**Oligodendrocyte transcription factor 2 (OLIG2), Homo sapiens**

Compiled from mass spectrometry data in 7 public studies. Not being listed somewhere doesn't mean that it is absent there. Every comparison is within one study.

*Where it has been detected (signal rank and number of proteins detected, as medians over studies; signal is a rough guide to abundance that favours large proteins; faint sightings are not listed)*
patient-derived glioblastoma cells	no. 2200 of 4100 (1 study)
brain	no. 4100 of 6300 (1 study)
GSC456 glioblastoma stem cells	no. 4300 of 7000 (1 study)

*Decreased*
human GSC456 glioblastoma stem cells | YRDC knockdown vs control knockdown, both in high threonine medium | 1.6x (n=4)

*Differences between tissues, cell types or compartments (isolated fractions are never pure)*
sorted cells of the IDH1-mutant astrocytoma-derived line LGG275 after growth factor withdrawal | CD44-negative GLAST-negative oligodendrocyte-like cells vs CD44-positive GLAST-positive astrocyte-like cells | quantified only in oligodendrocyte-like (n=3)
Homo sapiens | hSYN1::dTomato+ neurons vs SOX2::EGFP+ progenitors at day 120 | 8.1x lower (n=3)

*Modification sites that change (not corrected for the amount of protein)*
K69 acetylation (Q13516): human HAP1 cells | MS-275 (3 µM, 24 h) vs untreated | 2.5x higher (n=3)
K69 acetylation (Q13516): human HAP1 cells | HDAC2 knockout with catalytically inactive HDAC2 vs wild type | 2x higher (n=3)
S13 phosphorylation (Q13516): patient-derived glioblastoma stem-like cells grown in culture | Humanin (200 nM, 12 h) vs untreated | 2x higher (n=3)